== hemL1 Glutamate-1-semialdehyde 2,1-aminomutase 1 in Staphylococcus aureus [Q2FXR4] ==

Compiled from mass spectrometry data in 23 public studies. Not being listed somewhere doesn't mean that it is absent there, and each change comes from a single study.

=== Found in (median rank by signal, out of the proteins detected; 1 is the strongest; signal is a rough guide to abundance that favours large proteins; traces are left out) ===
cultured cells [rank 250 of 1300 (21 studies, middle half 200 to 290)]

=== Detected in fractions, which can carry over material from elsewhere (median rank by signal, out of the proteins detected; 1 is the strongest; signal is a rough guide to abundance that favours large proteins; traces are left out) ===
cultured cells, insoluble fraction [rank 140 of 600 (1 study)]
cultured cells, cell surface [rank 200 of 750 (1 study)]
cultured cells, culture medium [rank 290 of 1100 (2 studies, 170 to 400)]

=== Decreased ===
crizotinib (0.5x MIC, 2 h) vs untreated [S. aureus Newman cultured in TSB]: 1.6-fold (n=3)
500 µM 2,2-dipyridyl (6 h) vs untreated [Staphylococcus aureus USA300 LAC wild-type cells grown in TSB]: 1.6-fold (n=3)
6 h vs 3 h of growth [secreted proteins from Staphylococcus aureus USA300 LAC cultures grown in TSB]: 2.7-fold (n=4)

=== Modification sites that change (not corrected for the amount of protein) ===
S157 phosphorylation (Q2FXR4): acidic pH 5.5 vs pH 7.4, wild type [Staphylococcus aureus NCTC 8325 cells]: 2.3-fold lower (n=4)